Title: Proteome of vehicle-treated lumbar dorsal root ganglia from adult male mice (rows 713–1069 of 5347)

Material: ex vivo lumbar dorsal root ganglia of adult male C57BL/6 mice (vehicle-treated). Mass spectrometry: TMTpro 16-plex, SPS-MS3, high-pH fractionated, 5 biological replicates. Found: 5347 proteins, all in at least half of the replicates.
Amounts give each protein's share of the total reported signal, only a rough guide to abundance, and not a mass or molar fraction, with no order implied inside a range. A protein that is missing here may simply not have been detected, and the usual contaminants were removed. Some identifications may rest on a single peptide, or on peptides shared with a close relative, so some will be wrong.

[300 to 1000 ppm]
- ATP-binding cassette sub-family E member 1 (Abce1)
- ATP-binding cassette sub-family F member 2 (Abcf2)
- Acyl-coenzyme A thioesterase 1 (Acot1)
- Actin-related protein 10 (Actr10)
- Alkyldihydroxyacetonephosphate synthase, peroxisomal (Agps)
- Adenylate kinase 2, mitochondrial (Ak2)
- Bifunctional purine biosynthesis protein ATIC (Atic)
- ATP synthase F(0) complex subunit e, mitochondrial (Atp5me)
- V-type proton ATPase subunit E 1 (Atp6v1e1)
- Ataxin-10 (Atxn10)
- Cell adhesion molecule 4 (Cadm4)
- Calretinin (Calb2)
- Cysteine--tRNA ligase, cytoplasmic (Cars1)
- Calpastatin (Cast)
- Chitinase domain-containing protein 1 (Chid1)
- N-acylneuraminate cytidylyltransferase (Cmas)
- Ciliary neurotrophic factor (Cntf)
- Contactin-associated protein 1 (Cntnap1)
- Complexin-1 (Cplx1)
- Carnitine O-palmitoyltransferase 2, mitochondrial (Cpt2)
- Catenin delta-1 (Ctnnd1)
- ATP-dependent RNA helicase DHX15 (Dhx15)
- Dystrobrevin alpha (Dtna)
- Eukaryotic translation initiation factor 2 subunit 2 (Eif2s2)
- Eukaryotic translation initiation factor 3 subunit D (Eif3d)
- Eukaryotic translation initiation factor 3 subunit I (Eif3i)
- Eukaryotic translation initiation factor 3 subunit L (Eif3l)
- ELAV-like protein 4 (Elavl4)
- Gamma-enolase (Eno2)
- Mammalian ependymin-related protein 1 (Epdr1)
- Protein flightless-1 homolog (Flii)
- RNA-binding protein FUS (Fus)
- Gamma-aminobutyric acid type B receptor subunit 1 (Gabbr1)
- GRIP and coiled-coil domain-containing protein 2 (Gcc2)
- Glutamine synthetase (Glul)
- GMP synthase [glutamine-hydrolyzing] (Gmps)
- Guanine nucleotide-binding protein G(I)/G(S)/G(O) subunit gamma-2 (Gng2)
- Glycerol-3-phosphate dehydrogenase [NAD(+)], cytoplasmic (Gpd1)
- Neuronal membrane glycoprotein M6-b (Gpm6b)
- Hepatoma-derived growth factor (Hdgf)
- Beta-hexosaminidase subunit beta (Hexb)
- Huntingtin-interacting protein 1 (Hip1)
- Hydroxymethylglutaryl-CoA synthase, mitochondrial (Hmgcs2)
- Heme oxygenase 2 (Hmox2)
- Heterogeneous nuclear ribonucleoprotein U-like protein 2 (Hnrnpul2)
- 3-hydroxyacyl-CoA dehydrogenase type-2 (Hsd17b10)
- Importin-7 (Ipo7)
- Junction plakoglobin (Jup)
- Lamin-B2 (Lmnb2)
- Matrin-3 (Matr3)
- Calcium uniporter protein, mitochondrial (Mcu)
- Malate dehydrogenase, cytoplasmic (Mdh1)
- Serine/threonine-protein kinase mTOR (Mtor)
- Myosin light chain 3 (Myl3)
- Beta-soluble NSF attachment protein (Napb)
- NADH dehydrogenase [ubiquinone] 1 alpha subcomplex subunit 12 (Ndufa12)
- NADH dehydrogenase [ubiquinone] 1 alpha subcomplex subunit 8 (Ndufa8)
- Acyl carrier protein, mitochondrial (Ndufab1)
- NADH dehydrogenase [ubiquinone] 1 beta subcomplex subunit 10 (Ndufb10)
- Pyruvate dehydrogenase E1 component subunit alpha, somatic form, mitochondrial (Pdha1)
- Sister chromatid cohesion protein PDS5 homolog B (Pds5b)
- Phosphoglycerate mutase 2 (Pgam2)
- Protein phosphatase 1A (Ppm1a)
- Protein kinase C delta type (Prkcd)
- 26S proteasome regulatory subunit 8 (Psmc5)
- 26S proteasome non-ATPase regulatory subunit 2 (Psmd2)
- Poly(U)-binding-splicing factor PUF60 (Puf60)
- Ras-related protein Rab-18 (Rab18)
- Ras-related protein Rab-2A (Rab2a)
- GTP-binding nuclear protein Ran (Ran)
- Rho-associated protein kinase 2 (Rock2)
- Large ribosomal subunit protein uL16 (Rpl10)
- Large ribosomal subunit protein uL11 (Rpl12)
- Large ribosomal subunit protein eL30 (Rpl30)
- Large ribosomal subunit protein eL6 (Rpl6)
- Large ribosomal subunit protein uL2 (Rpl8)
- Small ribosomal subunit protein eS7 (Rps7)
- Myotubularin-related protein 13 (Sbf2)
- Secernin-1 (Scrn1)
- Septin-8 (Septin8)
- SERPINE1 mRNA-binding protein 1 (Serbp1)
- Splicing factor 3B subunit 3 (Sf3b3)
- Long-chain fatty acid transport protein 4 (Slc27a4)
- Synaptosomal-associated protein 25 (Snap25)
- Clathrin coat assembly protein AP180 (Snap91)
- U1 small nuclear ribonucleoprotein 70 kDa (Snrnp70)
- C-Jun-amino-terminal kinase-interacting protein 4 (Spag9)
- Transgelin-2 (Tagln2)
- E3 UFM1-protein ligase 1 (Ufl1)
- WASH complex subunit 5 (Washc5)
- 14-3-3 protein beta/alpha (Ywhab)

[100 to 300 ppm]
- ATP-binding cassette sub-family F member 1 (Abcf1)
- Actin-binding LIM protein 1 (Ablim1)
- 3-ketoacyl-CoA thiolase A, peroxisomal (Acaa1a)
- Short-chain specific acyl-CoA dehydrogenase, mitochondrial (Acads)
- Golgi resident protein GCP60 (Acbd3)
- Cytosolic acyl coenzyme A thioester hydrolase (Acot7)
- Peroxisomal acyl-coenzyme A oxidase 1 (Acox1)
- Medium-chain acyl-CoA ligase ACSF2, mitochondrial (Acsf2)
- Long-chain-fatty-acid--CoA ligase 4 (Acsl4)
- Alpha-actinin-1 (Actn1)
- Actin-related protein 2 (Actr2)
- Alcohol dehydrogenase class-3 (Adh5)
- Adenylosuccinate lyase (Adsl)
- Acylglycerol kinase, mitochondrial (Agk)
- Cytosolic 10-formyltetrahydrofolate dehydrogenase (Aldh1l1)
- Alpha-aminoadipic semialdehyde dehydrogenase (Aldh7a1)
- Alpha-1,3/1,6-mannosyltransferase ALG2 (Alg2)
- Ankyrin-1 (Ank1)
- Anoctamin-6 (Ano6)
- AP-1 complex subunit beta-1 (Ap1b1)
- Apolipoprotein A-I (Apoa1)
- Aspartoacylase (Aspa)
- ATP synthase F(1) complex subunit delta, mitochondrial (Atp5f1d)
- ATP synthase peripheral stalk subunit F6, mitochondrial (Atp5pf)
- V-type proton ATPase subunit B, brain isoform (Atp6v1b2)
- Probable phospholipid-transporting ATPase IIA (Atp9a)
- Branched-chain-amino-acid aminotransferase, mitochondrial (Bcat2)
- D-beta-hydroxybutyrate dehydrogenase, mitochondrial (Bdh1)
- eIF5-mimic protein 2 (Bzw1)
- Carbonic anhydrase 2 (Ca2)
- Carbonic anhydrase 3 (Ca3)
- Calcium/calmodulin-dependent protein kinase type II subunit beta (Camk2b)
- Calcium/calmodulin-dependent protein kinase type II subunit delta (Camk2d)
- Macrophage-capping protein (Capg)
- Caveolin-1 (Cav1)
- Caveolae-associated protein 3 (Cavin3)
- Chromobox protein homolog 3 (Cbx3)
- Cell cycle and apoptosis regulator protein 2 (Ccar2)
- PAT complex subunit CCDC47 (Ccdc47)
- CD151 antigen (Cd151)
- CD2-associated protein (Cd2ap)
- CD82 antigen (Cd82)
- Serine/threonine-protein kinase MRCK beta (Cdc42bpb)
- Cadherin-1 (Cdh1)
- Cyclin-dependent kinase 5 (Cdk5)
- Chitinase-like protein 3 (Chil3)
- CDGSH iron-sulfur domain-containing protein 1 (Cisd1)
- CDGSH iron-sulfur domain-containing protein 2 (Cisd2)
- Calmegin (Clgn)
- Chloride intracellular channel protein 1 (Clic1)
- Chloride intracellular channel protein 4 (Clic4)
- Clathrin light chain A (Clta)
- Clustered mitochondria protein homolog (Cluh)
- Cytosolic non-specific dipeptidase (Cndp2)
- Protein canopy homolog 2 (Cnpy2)
- Coronin-1A (Coro1a)
- Coronin-7 (Coro7)
- Cytochrome c oxidase subunit 5A, mitochondrial (Cox5a)
- Carboxypeptidase D (Cpd)
- Protein disulfide isomerase Creld1 (Creld1)
- Dihydropyrimidinase-related protein 1 (Crmp1)
- Cysteine and glycine-rich protein 1 (Csrp1)
- Alpha-catulin (Ctnnal1)
- Cullin-3 (Cul3)
- Cullin-5 (Cul5)
- Cytochrome c1, heme protein, mitochondrial (Cyc1)
- Putative hydrolase DDAH2 (Ddah2)
- Probable ATP-dependent RNA helicase DDX5 (Ddx5)
- Probable ATP-dependent RNA helicase DDX6 (Ddx6)
- 7-dehydrocholesterol reductase (Dhcr7)
- Dehydrogenase/reductase SDR family member 1 (Dhrs1)
- ATP-dependent RNA helicase A (Dhx9)
- Disks large homolog 1 (Dlg1)
- DnaJ homolog subfamily C member 7 (Dnajc7)
- Developmentally-regulated GTP-binding protein 1 (Drg1)
- Destrin (Dstn)
- Dual specificity protein phosphatase 15 (Dusp15)
- Delta(3,5)-Delta(2,4)-dienoyl-CoA isomerase, mitochondrial (Ech1)
- EH domain-binding protein 1 (Ehbp1)
- Eukaryotic translation initiation factor 1A, X-chromosomal (Eif1ax)
- Eukaryotic translation initiation factor 3 subunit K (Eif3k)
- Eukaryotic translation initiation factor 3 subunit M (Eif3m)
- Eukaryotic translation initiation factor 4E (Eif4e)
- Eukaryotic translation initiation factor 5 (Eif5)
- Eukaryotic translation initiation factor 5A-1 (Eif5a)
- Endosome/lysosome-associated apoptosis and autophagy regulator family member 2 (Elapor2)
- ER membrane protein complex subunit 8 (Emc8)
- Ectonucleotide pyrophosphatase/phosphodiesterase family member 1 (Enpp1)
- Endoplasmic reticulum-Golgi intermediate compartment protein 1 (Ergic1)
- ERO1-like protein alpha (Ero1a)
- Extended synaptotagmin-2 (Esyt2)
- Exocyst complex component 2 (Exoc2)
- Exocyst complex component 4 (Exoc4)
- Exocyst complex component 5 (Exoc5)
- Constitutive coactivator of PPAR-gamma-like protein 1 (FAM120A)
- Flotillin-2 (Flot2)
- Glutamate carboxypeptidase 2 (Folh1)
- RNA-binding protein FXR2 (Fxr2)
- Ras GTPase-activating protein-binding protein 1 (G3bp1)
- Glutamine amidotransferase-like class 1 domain-containing protein 3, mitochondrial (Gatd3)
- Glycine amidinotransferase, mitochondrial (Gatm)
- Ganglioside-induced differentiation-associated protein 1 (Gdap1)
- Elongation factor G, mitochondrial (Gfm1)
- Gap junction gamma-3 protein (Gjc3)
- Beta-galactosidase (Glb1)
- Guanine nucleotide-binding protein G(s) subunit alpha isoforms short (Gnas)
- Guanine nucleotide-binding protein G(I)/G(S)/G(T) subunit beta-2 (Gnb2)
- Golgi reassembly-stacking protein 2 (Gorasp2)
- Glycerol-3-phosphate dehydrogenase 1-like protein (Gpd1l)
- Gephyrin (Gphn)
- COP9 signalosome complex subunit 1 (Gps1)
- Eukaryotic peptide chain release factor GTP-binding subunit ERF3A (Gspt1)
- Glutathione S-transferase kappa 1 (Gstk1)
- Glutathione S-transferase Mu 5 (Gstm5)
- General transcription factor II-I (Gtf2i)
- Very-long-chain (3R)-3-hydroxyacyl-CoA dehydratase 3 (Hacd3)
- Hydroxyacyl-coenzyme A dehydrogenase, mitochondrial (Hadh)
- Hexokinase-2 (Hk2)
- High mobility group protein B1 (Hmgb1)
- Heterogeneous nuclear ribonucleoprotein L (Hnrnpl)
- 3-keto-steroid reductase/17-beta-hydroxysteroid dehydrogenase 7 (Hsd17b7)
- Hydroxysteroid dehydrogenase-like protein 2 (Hsdl2)
- Heat shock 70 kDa protein 1A (Hspa1a)
- Huntingtin (Htt)
- Isocitrate dehydrogenase [NAD] subunit gamma 1, mitochondrial (Idh3g)
- Isopentenyl-diphosphate Delta-isomerase 1 (Idi1)
- Cation-independent mannose-6-phosphate receptor (Igf2r)
- Inositol monophosphatase 1 (Impa1)
- Alpha-internexin (Ina)
- KN motif and ankyrin repeat domain-containing protein 4 (Kank4)
- Potassium voltage-gated channel subfamily A member 1 (Kcna1)
- Far upstream element-binding protein 2 (Khsrp)
- Kinesin light chain 2 (Klc2)
- Laminin subunit alpha-4 (Lama4)
- Lysosome-associated membrane glycoprotein 1 (Lamp1)
- LIM and senescent cell antigen-like-containing domain protein 1 (Lims1)
- Protein ERGIC-53 (Lman1)
- Vesicular integral-membrane protein VIP36 (Lman2)
- Endoplasmic reticulum junction formation protein lunapark (Lnpk)
- Mannosyl-oligosaccharide 1,2-alpha-mannosidase IB (Man1a2)
- Microtubule-associated protein RP/EB family member 3 (Mapre3)
- Cell surface glycoprotein MUC18 (Mcam)
- Neprilysin (Mme)
- Large ribosomal subunit protein bL12m (Mrpl12)
- Myotrophin (Mtpn)
- Myelin expression factor 2 (Myef2)
- Myosin-1 (Myh1)
- Nucleosome assembly protein 1-like 4 (Nap1l4)
- Gamma-soluble NSF attachment protein (Napg)
- Protein NDRG2 (Ndrg2)
- NADH dehydrogenase [ubiquinone] 1 subunit C2 (Ndufc2)
- NADH dehydrogenase [ubiquinone] iron-sulfur protein 4, mitochondrial (Ndufs4)
- NADH dehydrogenase [ubiquinone] iron-sulfur protein 6, mitochondrial (Ndufs6)
- NADH dehydrogenase [ubiquinone] iron-sulfur protein 7, mitochondrial (Ndufs7)
- Na(+)/H(+) exchange regulatory cofactor NHE-RF1 (Nherf1)
- Protein Niban 1 (Niban1)
- Protein NipSnap homolog 3B (Nipsnap3b)
- Nucleoside diphosphate kinase A (Nme1)
- Glycylpeptide N-tetradecanoyltransferase 1 (Nmt1)
- Neuroplastin (Nptn)
- Nuclear migration protein nudC (Nudc)
- Cleavage and polyadenylation specificity factor subunit 5 (Nudt21)
- Protein odr-4 homolog (Odr4)
- Ubiquitin thioesterase OTUB1 (Otub1)
- Oxidation resistance protein 1 (Oxr1)
- Protein kinase C and casein kinase substrate in neurons protein 2 (Pacsin2)
- Bifunctional phosphoribosylaminoimidazole carboxylase/phosphoribosylaminoimidazole succinocarboxamide synthetase (Paics)
- Paladin (Pald1)
- Phosphoenolpyruvate carboxykinase [GTP], mitochondrial (Pck2)
- Pyruvate dehydrogenase protein X component, mitochondrial (Pdhx)
- ATP-dependent 6-phosphofructokinase, liver type (Pfkl)
- Profilin-2 (Pfn2)
- GPI inositol-deacylase (Pgap1)
- Glucose 1,6-bisphosphate synthase (Pgm2l1)
- Prohibitin-2 (Phb2)
- PHD finger protein 24 (Phf24)
- D-3-phosphoglycerate dehydrogenase (Phgdh)
- Phosphatidylinositol 4-kinase alpha (Pi4ka)
- Phosphatidylinositol 5-phosphate 4-kinase type-2 beta (Pip4k2b)
- Phosphatidylinositol transfer protein alpha isoform (Pitpna)
- 1-phosphatidylinositol 4,5-bisphosphate phosphodiesterase beta-1 (Plcb1)
- Peptidyl-prolyl cis-trans isomerase D (Ppid)
- Serine/threonine-protein phosphatase PP1-beta catalytic subunit (Ppp1cb)
- Peroxiredoxin-2 (Prdx2)
- cAMP-dependent protein kinase catalytic subunit alpha (Prkaca)
- Protein kinase C alpha type (Prkca)
- Pre-mRNA-processing factor 19 (Prpf19)
- Peroxiredoxin-like 2A (Prxl2a)
- Proteasome subunit alpha type-4 (Psma4)
- 26S proteasome regulatory subunit 10B (Psmc6)
- 26S proteasome non-ATPase regulatory subunit 12 (Psmd12)
- 26S proteasome non-ATPase regulatory subunit 7 (Psmd7)
- Proteasome activator complex subunit 1 (Psme1)
- Receptor-type tyrosine-protein phosphatase epsilon (Ptpre)
- Transcriptional regulator protein Pur-beta (Purb)
- Pyrroline-5-carboxylate reductase 2 (Pycr2)
- Dihydropteridine reductase (Qdpr)
- Ras-related protein Rab-10 (Rab10)
- Ras-related protein Rab-21 (Rab21)
- Ras-related protein Rab-6A (Rab6a)
- UV excision repair protein RAD23 homolog A (Rad23a)
- E3 SUMO-protein ligase RanBP2 (Ranbp2)
- Reticulocalbin-2 (Rcn2)
- Receptor expression-enhancing protein 5 (Reep5)
- Rho-related GTP-binding protein RhoG (Rhog)
- Large ribosomal subunit protein eL18 (Rpl18)
- Large ribosomal subunit protein eL27 (Rpl27)
- Large ribosomal subunit protein eL28 (Rpl28)
- Large ribosomal subunit protein eL32 (Rpl32)
- Large ribosomal subunit protein eL38 (Rpl38)
- Small ribosomal subunit protein uS15 (Rps13)
- Small ribosomal subunit protein eS17 (Rps17)
- Small ribosomal subunit protein eS19 (Rps19)
- Small ribosomal subunit protein uS12 (Rps23)
- Sorting and assembly machinery component 50 homolog (Samm50)
- Serine--tRNA ligase, cytoplasmic (Sars1)
- Saccharopine dehydrogenase-like oxidoreductase (Sccpdh)
- Sec1 family domain-containing protein 1 (Scfd1)
- Secretogranin-2 (Scg2)
- Secretogranin-3 (Scg3)
- SEC23-interacting protein (Sec23ip)
- Serine protease inhibitor A3K (Serpina3k)
- Beta-sarcoglycan (Sgcb)
- Delta-sarcoglycan (Sgcd)
- Endophilin-A1 (Sh3gl2)
- Tricarboxylate transport protein, mitochondrial (Slc25a1)
- Mitochondrial 2-oxoglutarate/malate carrier protein (Slc25a11)
- Mitochondrial adenyl nucleotide antiporter SLC25A25 (Slc25a25)
- Choline transporter-like protein 1 (Slc44a1)
- Sarcolemmal membrane-associated protein (Slmap)
- SWI/SNF-related matrix-associated actin-dependent regulator of chromatin subfamily A member 5 (Smarca5)
- Structural maintenance of chromosomes protein 1A (Smc1a)
- Beta-1-syntrophin (Sntb1)
- Superoxide dismutase [Cu-Zn] (Sod1)
- Sorbin and SH3 domain-containing protein 2 (Sorbs2)
- SPARC (Sparc)
- Stomatin-like protein 2, mitochondrial (Stoml2)
- Succinate--CoA ligase [GDP-forming] subunit beta, mitochondrial (Suclg2)
- Synapsin-1 (Syn1)
- Synaptophysin-like protein 1 (Sypl1)
- Threonine--tRNA ligase 2, cytoplasmic (Tars3)
- Tubulin-specific chaperone A (Tbca)
- Tubulin-specific chaperone D (Tbcd)
- Protein THEM6 (Them6)
- Transmembrane emp24 domain-containing protein 10 (Tmed10)
- Transportin-2 (Tnpo2)
- Mitochondrial import receptor subunit TOM34 (Tomm34)
- DNA topoisomerase 2-beta (Top2b)
- Tropomyosin alpha-4 chain (Tpm4)
- Tripartite motif-containing protein 2 (Trim2)
- Transcription intermediary factor 1-beta (Trim28)
- Tubulin beta-2A chain (Tubb2a)
- Tubulin beta-4A chain (Tubb4a)
- Thioredoxin domain-containing protein 5 (Txndc5)
- Thioredoxin reductase 1, cytoplasmic (Txnrd1)
- Ubiquitin-associated protein 2-like (Ubap2l)
- Ubiquitin-conjugating enzyme E2 N (Ube2n)
- Ubiquitin conjugation factor E4 B (Ube4b)
- Ufm1-specific protease 2 (Ufsp2)
- Cytochrome b-c1 complex subunit 7 (Uqcrb)
- Vesicle-associated membrane protein 7 (Vamp7)
- Non-selective voltage-gated ion channel VDAC3 (Vdac3)
- Intermembrane lipid transfer protein VPS13A (Vps13a)
- Vesicle transport through interaction with t-SNAREs homolog 1B (Vti1b)
- Exportin-1 (Xpo1)
- 14-3-3 protein theta (Ywhaq)